# PADG_11128 (AAA domain-containing protein), Paracoccidioides brasiliensis

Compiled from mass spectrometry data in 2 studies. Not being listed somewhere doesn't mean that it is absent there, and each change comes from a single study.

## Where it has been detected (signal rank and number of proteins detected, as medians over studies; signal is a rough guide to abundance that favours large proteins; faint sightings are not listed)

• yeast cells — rank 590 of 1200 (1 study)
• cultured cells — rank 790 of 1800 (1 study)

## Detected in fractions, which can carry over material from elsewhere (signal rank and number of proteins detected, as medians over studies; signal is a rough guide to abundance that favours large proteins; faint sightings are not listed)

• cultured cells, extracellular vesicles — rank 53 of 660 (1 study)